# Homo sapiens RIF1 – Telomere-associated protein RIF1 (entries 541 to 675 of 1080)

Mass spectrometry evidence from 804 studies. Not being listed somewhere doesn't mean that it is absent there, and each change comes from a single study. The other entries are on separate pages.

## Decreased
* human cerebral organoids derived from stem cells | day 43 vs day 0 of differentiation | 2.5-fold (n=4)
* human cerebral organoids derived from stem cells | day 70 vs day 0 of differentiation | 3-fold (n=4)
* human cerebral organoids derived from stem cells | day 120 vs day 0 of differentiation | 3.2-fold (n=4)
* differentiated epithelial cells of human colon organoids grown in vitro vs stem cells of human colon organoids grown in vitro | differentiated cells vs stem cells | 1.8-fold (n=3)
* 10-week cortical organoids differentiated from human induced pluripotent stem cells vs human induced pluripotent stem cells (UCLiOO017-A-1 line) | cortical organoids (IDMA medium) vs undifferentiated iPSCs | 140-fold (n=3)
* cultured human cells | covalent PIN1 inhibitor CL41 vs DMSO | 1.3-fold (n=2)
* cultured human cells | FBL knockdown vs scrambled control, 96 h | 1.5-fold (n=3)
* human Daoy medulloblastoma cells | LIN28B siRNA vs non-targeting control siRNA | 1.5-fold (n=3)
* human neural stem cells differentiated in culture for 14 days vs human neural stem cells in culture | 14 days of differentiation (PBS) vs undifferentiated | 2.1-fold (n=3)
* embryoid bodies differentiated from human hi12 iPSCs vs human hi12 induced pluripotent stem cells | embryoid bodies vs iPSCs | 1.4-fold (n=3)
* embryoid bodies differentiated from human H9 embryonic stem cells vs human H9 embryonic stem cells | embryoid body differentiation vs undifferentiated stem cells | 1.5-fold (n=3)
* embryoid bodies differentiated from human HS980 embryonic stem cells vs human HS980 embryonic stem cells | embryoid body differentiation vs undifferentiated stem cells | 2.1-fold (n=3)
* FACS-sorted erythroid cells from in vitro differentiation of human CD34+ hematopoietic stem and progenitor cells | orthochromatic stage vs polychromatophilic stage | 2.6-fold (n=4)
* human GSC456 glioblastoma stem cells | YRDC knockdown vs control knockdown, both in high threonine medium | 1.7-fold (n=4)
* human HAP1 cells | IFNα2a vs untreated, in USP18 knockout | 1.6-fold (n=3)
* human HCCLM3 hepatocellular carcinoma cells | TGFB1 (10 ng/mL, 48 h) vs untreated | 1.7-fold (n=3)
* human HCT116 colorectal cancer cells | miR-195-5p mimic vs negative control mimic | 1.6-fold (n=3)
* human HCT-116 colon cancer cells | CB039 (24 h) vs DMSO | 1.9-fold (n=4)
* human HCT116 cells | indisulam (24 h) vs DMSO | 2.5-fold (n=6)
* urea-soluble insoluble fraction of human HEK293 cells transfected with huntingtin exon 1 constructs | Httex1 72Q vs Httex1 16Q | 1.8-fold (n=3)
* urea-soluble insoluble fraction of human HEK293 cells transfected with huntingtin exon 1 constructs | Httex1 72Q-GFP vs GFP alone | 1.5-fold (n=3)
* human HEK293 wild-type cells | hypoxia (1% O2, 1 week) vs normoxia (21% O2) | 1.8-fold (n=3)
* human HEK293T cells | chronic heat stress 39 °C for 4 days vs 37 °C, Hsp90α knockout | 1.8-fold (n=3)
* CD34-positive hematopoietic stem cells from mobilized peripheral blood of healthy donors, expanded in vitro | 14 days on 3D PDMS scaffolds vs day 0 | 1.7-fold (n=4)
* secreted proteins in serum-free conditioned medium of human HS-5 bone marrow stromal cells | LYN knockout vs wild type | quantified only in LYN WT (n=3)
* human Hs578T breast cancer cells | CD44 siRNA knockdown vs control | 1.3-fold (n=3)
* human HT-1080 cells | PSTK knockout vs wild type, both treated with BSO | 1.8-fold (n=5)
* human HT29 colorectal cancer cells | PHD2 and GSTP1 double knockout vs control | 2.2-fold (n=3)
* human hTERT RPE-1 retinal pigment epithelial cells | ionizing radiation-induced senescence vs proliferating cells | 6.7-fold (n=4)
* human Huh7.5 hepatoma cells transduced with lentivirus | Zika virus infection vs mock, in empty-vector control cells | 2.8-fold (n=4)
* human Huh7.5 hepatoma cells transduced with lentivirus | dengue virus 2 infection vs mock, in empty-vector control cells | 1.9-fold (n=5)
* NP-40-insoluble fraction of human IMR90 lung fibroblasts | replicative senescent vs proliferative | 2.2-fold (n=4)
* NP-40-insoluble fraction of human IMR90 lung fibroblasts | replicative senescent vs proliferative, both ATP-supplemented | 2.2-fold (n=4)
* total lysate of human IMR90 lung fibroblasts | replicative senescent vs proliferative | 1.9-fold (n=4)
* proliferative early-passage human IMR90 lung fibroblasts | Inflachromene (5 days) vs untreated | 3.5-fold (n=3)
* proliferative early-passage human IMR90 lung fibroblasts | DMAG-17 (3 days) vs untreated | 2.3-fold (n=3)
* proliferative early-passage human IMR90 lung fibroblasts | serum starvation (0.01% FBS, 1 day) vs complete medium | 3-fold (n=3)
* proliferative early-passage human IMR90 lung fibroblasts | hydrogen peroxide (2 h, lysed 24 h later) vs untreated | 1.6-fold (n=3)
* human IMR90 lung fibroblasts | replicative senescence vs proliferative cells | 1.8-fold (n=4)
* human IMR90 lung fibroblasts | replicative senescence vs proliferative | 1.5-fold (n=4)
* induced hepatocytes differentiated from human iPSCs in culture vs human induced pluripotent stem cells | induced hepatocytes vs iPSCs, both control | 5.9-fold (n=5)
* human hiPSC-derived Ngn2-induced neurons vs human hiPSCs | Ngn2-induced neurons (18 days) vs hiPSCs | 8.9-fold (n=2)
* H9 human embryonic stem cells differentiating into induced neurons by NGN2 induction | day 1 vs day 0 of neuronal differentiation | 1.6-fold (n=2)
* H9 human embryonic stem cells differentiating into induced neurons by NGN2 induction | day 2 vs day 0 of neuronal differentiation | 2.4-fold (n=2)
* H9 human embryonic stem cells differentiating into induced neurons by NGN2 induction | day 4 vs day 0 of neuronal differentiation | 3.5-fold (n=2)
* H9 human embryonic stem cells differentiating into induced neurons by NGN2 induction | day 6 vs day 0 of neuronal differentiation | 3.8-fold (n=2); this study has 3 more such comparisons
* human iPSC-derived cells carrying doxycycline-inducible NGN2, cultured feeder-free | day 7 of neuronal induction vs undifferentiated iPSCs | 13-fold (n=3)
* human iPSC-derived cells carrying doxycycline-inducible NGN2, cultured feeder-free | day 14 of neuronal induction vs undifferentiated iPSCs | 7.2-fold (n=3)
* human ChiPS4 induced pluripotent stem cells | ML792 (400 nM, 48 h) vs DMSO vehicle | 1.7-fold (n=4)
* human iPSC-derived cardiomyocytes | day 60 vs day 5 of maturation, wild type | 8.4-fold (n=3)
* human iPSC-derived cardiomyocytes | day 60 vs day 5 of maturation, cTnC D65A mutant | 6.3-fold (n=3)
* human iPSC-derived endothelial cells vs human induced pluripotent stem cells | iPSC-derived endothelial cells (day 21) vs undifferentiated iPSCs | 23-fold (n=3)
* human induced pluripotent stem cells differentiated into keratinocytes in culture | day 17 of differentiation vs day 0 | 6.4-fold (n=5)
* human KOLF2.1J iPSCs differentiated into neurons in culture | day 3 of neuronal differentiation vs undifferentiated iPSCs | 1.6-fold (n=5)
* human KOLF2.1J iPSCs differentiated into neurons in culture | day 7 of neuronal differentiation vs undifferentiated iPSCs | 8.6-fold (n=5)
* human KOLF2.1J iPSCs differentiated into neurons in culture | day 10 of neuronal differentiation vs undifferentiated iPSCs | 14-fold (n=5)
* human KOLF2.1J iPSCs differentiated into neurons in culture | day 14 of neuronal differentiation vs undifferentiated iPSCs | 16-fold (n=5); this study has 2 more such comparisons
* human NGN3-inducible iPSC-derived neurons (NGN3m line) differentiated in culture | day 3 vs day 0 of doxycycline-induced NGN3 differentiation | 2.1-fold (n=3)
* human NGN3-inducible iPSC-derived neurons (NGN3m line) differentiated in culture | day 5 vs day 0 of doxycycline-induced NGN3 differentiation | 3.6-fold (n=3)
* human NGN3-inducible iPSC-derived neurons (NGN3m line) differentiated in culture | day 5 vs day 3 of doxycycline-induced NGN3 differentiation | 1.8-fold (n=3)
* human Ff-I01 iPSCs differentiated into hepatocyte-like cells in 2D culture | day 4 of differentiation vs day 0 iPSCs | 2.3-fold (n=2)
* human Ff-I01 iPSCs differentiated into hepatocyte-like cells in 2D culture | day 7 of differentiation vs day 0 iPSCs | 1.7-fold (n=3)
* human Ff-I01 iPSCs differentiated into hepatocyte-like cells in 2D culture | day 9 of differentiation vs day 0 iPSCs | 2.1-fold (n=3)
* human Ff-I01 iPSCs differentiated into hepatocyte-like cells in 2D culture | day 11 of differentiation vs day 0 iPSCs | 2.3-fold (n=3); this study has 3 more such comparisons
* human jejunal enteroids derived from adult stem cells | apical-out suspension culture vs Matrigel culture, both in differentiation medium for 6 days | 11-fold (n=4)
* human Jurkat T cells | C646 (20 µM) vs DMSO | 4.4-fold (n=3)
* human K029A melanoma cells | chronic BRAF-inhibitor resistant vs parental, both DMSO-treated | 1.3-fold (n=3)
* human K562 cells with SNORD127 gene inactivated | PMA vs untreated, in SNORD127-inactivated cells | 2.4-fold (n=3)
* human K562 cells with SNORD98 gene inactivated | PMA vs untreated, in SNORD98-inactivated cells | 2.3-fold (n=4)
* human K562 cells with SNORD91A gene inactivated | PMA vs untreated, in SNORD91A-inactivated cells | 2.8-fold (n=4)
* NP-40-soluble proteins of human K562 cells | heat shock (0 h recovery) vs mock shock | 1.7-fold (n=3)
* NP-40-soluble proteins of human K562 cells | heat shock (1 h recovery) vs mock shock | 1.5-fold (n=3)
* NP-40-soluble proteins of human K562 cells | heat shock (2 h recovery) vs mock shock | 1.6-fold (n=3)
* NP-40-soluble proteins of human K562 cells | heat shock (3 h recovery) vs mock shock | 1.6-fold (n=3)
* lysosomes isolated by Lyso-IP from human K562 CRISPRi cells (total lysosomal extract) | MYLIP knockdown vs non-targeting control | 1.8-fold (n=3)
* lysosomes isolated by Lyso-IP from human K562 CRISPRi cells (total lysosomal extract) | ATP6V1E1 knockdown vs non-targeting control | 2.5-fold (n=3)
* human K562 chronic myeloid leukemia cells and their imatinib-resistant derivative ImR | imatinib-resistant ImR vs parental K562, both drug-free | 1.6-fold (n=4)
* immortalized human KM155C25 skeletal muscle satellite cells | differentiation day 1 (24 h) vs proliferating myoblasts (day -1) | 1.8-fold (n=3)
* immortalized human KM155C25 skeletal muscle satellite cells | differentiation day 2 (48 h) vs proliferating myoblasts (day -1) | 1.6-fold (n=3)
* immortalized human KM155C25 skeletal muscle satellite cells | differentiation day 3 (72 h) vs proliferating myoblasts (day -1) | 2-fold (n=3)
* immortalized human KM155C25 skeletal muscle satellite cells | differentiation day 4 (96 h) vs proliferating myoblasts (day -1) | 2.1-fold (n=3)
* human LNCaP cells grown in charcoal-stripped serum medium | 10 nM R1881 vs ethanol vehicle | 2.5-fold (n=3)
* human LNCaP cells | compound T (48 h) vs DMSO | 2.2-fold (n=3)
* human LUHMES cells differentiated towards neurons in culture | day 15 of differentiation vs day 0, wild type | 5-fold (n=3)
* human MCF10A cells | TGF-β1 (10 days) vs untreated | 1.5-fold (n=2)
* human MCF7 breast cancer cells | STARD7 shRNA knockdown vs control shRNA | 2.1-fold (n=3)
* human MDA-MB-231 breast cancer cells | CD44 siRNA knockdown vs control | 1.5-fold (n=3)
* human MDA-MB-231 breast cancer cells | palbociclib (7 days) vs DMSO, in serum-containing medium | 3-fold (n=2)
* human MDA-MB-231 breast cancer cells | palbociclib (7 days) vs DMSO, serum-free medium for the last 24 h | 3-fold (n=3)
* human MDA-MB-231 triple-negative breast cancer cells | radioresistant vs parental (radiosensitive) | 2.5-fold (n=3)
* Mel-167 circulating melanoma tumor cell line with doxycycline-inducible CTTN shRNA | doxycycline-induced CTTN knockdown vs uninduced | 2.1-fold (n=3)
* human MM.1S multiple myeloma cells | palbociclib (24 h) vs DMSO | 1.6-fold (n=2)
* human MM.1S multiple myeloma cells | YKL-06-102 (24 h) vs DMSO | 1.5-fold (n=2)
* human MM1.S multiple myeloma cells | dexamethasone plus spironolactone 10 µM vs solvent control | 1.8-fold (n=4)
* human MOLM-14 acute myeloid leukemia cells | 100 nM crenolanib vs DMSO control | 2.2-fold (n=3)
* human MOLM-14 acute myeloid leukemia cells | crenolanib plus HPI-1 combination vs DMSO control | 2-fold (n=3)
* human NB1 neuroblastoma cells | ALKAL2 with lorlatinib vs ALKAL2 alone, 24 h | 1.4-fold (n=2)
* human NCI-H1944 lung adenocarcinoma cells | IFN-γ (48 h) vs no IFN-γ, both with PTP4A1 siRNA | 1.4-fold (n=3)
* 3D neural stem cell spheroids derived from human SBAD2 iPSCs by neural induction vs human SBAD2 induced pluripotent stem cells | day 21 neural stem cells vs day 0 iPSCs | 4.3-fold (n=5)
* human OMM2.5 uveal melanoma cells expressing Cas9 with a doxycycline-inducible CDS2 sgRNA | doxycycline-induced CDS2 knockout vs DMSO vehicle | 1.7-fold (n=3)
* human OV231 ovarian cancer cells | wheldone (1 µM, 24 h) vs DMSO | 1.6-fold (n=3)
* human PANC-1 pancreatic cancer cells | RMC-7977 (24 h) vs DMSO | 1.5-fold (n=3)
* human PANC-1 pancreatic cancer cells | RMC-7977 (168 h) vs DMSO | 1.6-fold (n=3)
* pancreatic cells differentiated in vitro from human embryonic stem cell line HUES8 | day 59 duct-like organoids vs day 13 pancreatic progenitors | 1.5-fold (n=3)
* human PaTu-8902 pancreatic cancer cells | 5 uM brequinar (7 days) vs DMSO | 1.5-fold (n=3)
* human PC3 cells | compound T (48 h) vs DMSO | 2.1-fold (n=3)
* human PC-3 prostate cancer cells | β-boswellic acid (50 µM, 48 h) vs untreated | 1.6-fold (n=3)
* human ReNcell neural stem cells differentiated into neurons | day 3 vs day 0 of neuronal induction, 2D culture | 3.2-fold (n=2)
* human ReNcell neural stem cells differentiated into neurons | day 8 vs day 0 of neuronal induction, 2D culture | 3.2-fold (n=2)
* human ReNcell neural stem cells differentiated into neurons | day 18 vs day 0 of neuronal induction, 2D culture | 3.2-fold (n=2)
* human ReNcell neural stem cells differentiated into neurons | day 3 vs day 0 of neuronal induction, 3D culture | 1.8-fold (n=2); this study has 2 more such comparisons
* human RPE1 cells arrested in G1 with palbociclib | palbociclib 6 days vs 2 days | 1.8-fold (n=3)
* human SEM B-cell acute lymphoblastic leukemia cells carrying an auxin-inducible degron on CTCF | CTCF degradation by IAA (48 h) vs untreated | 1.4-fold (n=3)
* human SH-SY5Y neuroblastoma cells | differentiated vs undifferentiated, wild type | 1.6-fold (n=3)
* human SH-SY5Y neuroblastoma cells | FT671 vs DMSO, undifferentiated | 1.6-fold (n=3)
* human SH-SY5Y neuroblastoma cells | differentiation for 10 days vs undifferentiated, wild type | 5.3-fold (n=3)
* human SKBR3 cells | 10-fold excess cysteine vs complete medium (24 h) | 1.6-fold (n=3)
* human pluripotent stem cells differentiating into cerebral organoids | 4 days vs 0 min of differentiation | 1.3-fold (n=4)
* human pluripotent stem cells differentiating into cerebral organoids | 8 days vs 0 min of differentiation | 1.6-fold (n=4)
* patient-derived SU-DIPGXIII diffuse midline glioma cells | FB23-2 (8 µM, 24 h) vs DMSO | 1.6-fold (n=3)
* human SW1222 colorectal cancer cells | hypoxia vs normoxia, both at pH 6.4 | 2.4-fold (n=3)
* human SW1222 colorectal cancer cells | acidic pH 6.4 vs pH 7.4, both in hypoxia | 2.2-fold (n=3)
* intact dorsal forebrain-enriched telencephalic organoids grown from human H9 embryonic stem cells | day 60 vs day 40 | 1.4-fold (n=3)
* intact dorsal forebrain-enriched telencephalic organoids grown from human H9 embryonic stem cells | day 90 vs day 60 | 1.3-fold (n=3)
* PMA-differentiated human THP-1 macrophages vs human THP-1 cells | PMA-differentiated M0 macrophages vs undifferentiated THP-1 monocytes | 3.2-fold (n=3)
* human naive pluripotent stem cells differentiated in 2D culture toward trophectoderm | 2% DMSO vs N2B27 medium without DMSO | 1.9-fold
* human U2OS osteosarcoma cells | Nutlin-3a (24 h) vs DMSO, in parental cells | 1.8-fold (n=10)
* human U2OS osteosarcoma cells | Nutlin-3a (24 h) vs DMSO, in RFX7 knock-out cells | 2-fold (n=10)
* human VL-17A cells (HepG2 derivative overexpressing alcohol dehydrogenase and CYP2E1) | 100 mM ethanol for 48 h vs untreated | 1.8-fold (n=5)
* human WaGa Merkel cell carcinoma cells | TA shRNA knockdown vs no knockdown, both with doxycycline for 9 days | 2.3-fold (n=3)
* human WaGa Merkel cell carcinoma cells | TA shRNA knockdown vs wild type (10 days) | 2.2-fold (n=3)
* human WERI-RB1 retinoblastoma cells | etoposide-resistant WERI-ETOR vs parental WERI-RB1 | 2.1-fold (n=5)
* human WI-38 fibroblast cells | aging vs control | 4.9-fold

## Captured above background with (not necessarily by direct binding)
* anti-HA pull-downs from human A549 cells expressing HA-tagged viral proteins | HA-SARS-CoV-2 NSP9 pull-down vs control pull-down | quantified only in SARS2 NSP9 (n=4)
* RNA probe (GGACU RRACH motif) pull-downs from lysates of activated human T cells | m6A-methylated RRACH probe vs unmethylated probe | 5-fold (n=2, technical repeats)